## Lgals2 Galectin-2, Mus musculus

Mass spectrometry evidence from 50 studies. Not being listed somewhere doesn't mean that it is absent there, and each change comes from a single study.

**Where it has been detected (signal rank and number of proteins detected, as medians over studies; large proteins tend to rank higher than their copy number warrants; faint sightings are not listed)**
intestinal organoids; rank 11 of 4600 (3 studies, 3 to 73)
intestinal villus; rank 6 of 1000 (1 study)
intestinal crypt (Paneth cell-enriched); rank 7 of 1000 (1 study)
Paneth cells; rank 16 of 4600 (1 study)
Paneth cells (Mus musculus with Salmonella enterica); rank 16 of 4600 (1 study)
small intestine epithelium; rank 35 of 4200 (2 studies, 21 to 49)
intestinal smooth muscle; rank 27 of 960 (1 study)
pancreatic cancer organoids; rank 64 of 5100 (1 study)
small intestine; rank 76 of 6000 (2 studies, 15 to 140)
ileum (Mus musculus with Schistosoma mansoni); rank 34 of 1100 (1 study)
intestine; rank 110 of 6000 (4 studies, 12 to 310)
gastric epithelial cells; rank 98 of 4400 (1 study)
iKras PDAC cells; rank 150 of 5100 (1 study)
jejunum; rank 140 of 4500 (4 studies, 6 to 300)
stomach; rank 190 of 7700 (3 studies, 100 to 730)
RIL-175 cells; rank 120 of 1900 (1 study)
AML12 cells; rank 190 of 4100 (3 studies, 7 to 480)
ileum; rank 130 of 1600 (3 studies, 30 to 190)
lung adenocarcinoma cells; rank 260 of 5500 (1 study)
MIN6 cells; rank 480 of 8300 (1 study)
pancreatic cancer cells; rank 450 of 7100 (1 study)
intestinal epithelial cells; rank 760 of 7300 (1 study)
cecum; rank 580 of 4200 (1 study)
embryo; rank 670 of 5700 (1 study)
intestinal juice; rank 230 of 370 (1 study)
Hepa 1-6 cells; rank 1600 of 7800 (1 study)
large intestine; rank 2000 of 7300 (1 study)
cecal contents (microbial community with Mus musculus); rank 1100 of 1800 (1 study)
colon; rank 2500 of 7500 (5 studies, 21 to 5600)
pancreatic epithelial cells; rank 2400 of 5400 (1 study)
colon epithelial cells; rank 3100 of 6800 (1 study)
distal colon; rank 3100 of 6000 (1 study)

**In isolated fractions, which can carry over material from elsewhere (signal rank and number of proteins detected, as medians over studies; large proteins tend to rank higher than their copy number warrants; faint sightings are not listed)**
iKras PDAC cells, OOPS organic phase; rank 110 of 2600 (1 study)
8661 pancreatic cancer cells, culture medium; rank 170 of 2600 (1 study)
intestinal organoids, mitochondria; rank 190 of 2700 (1 study)
small intestine, extracellular vesicles; rank 260 of 900 (1 study)
iKras PDAC cells, RNA-bound proteins (OOPS interface); rank 410 of 2200 (1 study)
intestine, integral membranes; rank 520 of 1900 (1 study)
pancreatic cancer cells, culture medium; rank 790 of 2800 (1 study)

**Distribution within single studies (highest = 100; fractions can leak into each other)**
intestinal villus 100, intestinal crypt (Paneth cell-enriched) 40, intestinal smooth muscle 18
stomach 100, small intestine 58, large intestine 6

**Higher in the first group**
cecum of adult female C57BL/6J mice | germ-free vs conventional microbiota | 2.7-fold (n=7)
mini-gut organoids grown from mouse Lgr5+ intestinal stem cells in Matrigel | differentiated enterocyte-like state (Wnt inhibition with IWP-2) vs crypt-like state (Wnt stimulation with CHIR99021) | 3.1-fold (n=3)
culture medium of mini-gut organoids grown from mouse Lgr5+ intestinal stem cells | differentiated enterocyte-like state (Wnt inhibition with IWP-2) vs crypt-like state (Wnt stimulation with CHIR99021) | 2.3-fold (n=2)
mini-gut organoids grown in Matrigel from mouse Lgr5+ intestinal stem cells | differentiated (Wnt inhibition, IWP-2) vs crypt-like (Wnt stimulation, CHIR99021) | 3.1-fold (n=3)
24 h urine collections from adult LRP2(fl/fl);apoE-Cre mice | proximal tubule megalin deletion vs Cre-negative control, before cardiac arrest and CPR | 9-fold (n=2)

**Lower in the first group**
EpCAM+ colonic epithelial cells sorted from distal colon of C57BL/6 mice | CRM12 C. rodentium-attached cells (6 dpi) vs uninfected | 1.5-fold (n=3)
EpCAM+ colonic epithelial cells sorted from distal colon of C57BL/6 mice | C. rodentium-attached vs non-attached cells, wild-type infection at 6 dpi | 1.8-fold (n=3)
EpCAM+ colonic epithelial cells sorted from distal colon of C57BL/6 mice | C. rodentium-attached vs non-attached cells, CRM12 infection at 6 dpi | 1.8-fold (n=3)
mouse MIN6 pancreatic beta-cells | Tmed6 knockdown vs control | 2.2-fold (n=4)

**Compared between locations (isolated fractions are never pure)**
laser-capture microdissected regions of mouse small intestine | crypt region (Paneth cell-enriched) vs villi | 2.5-fold lower (n=3)
laser-capture microdissected regions of mouse small intestine | crypt region (Paneth cell-enriched) vs smooth muscle | 2.2-fold higher (n=3)
Mus musculus nuclear extract | kidney vs liver, ZT10 | quantified only in Liver ZT10 (n=3)
Mus musculus | Lgr5-high cells vs Lgr5-low cells | 1.7-fold lower (n=12)
Mus musculus | epithelial cell-enriched fraction vs whole jejunum tissue | 1.6-fold lower (n=9)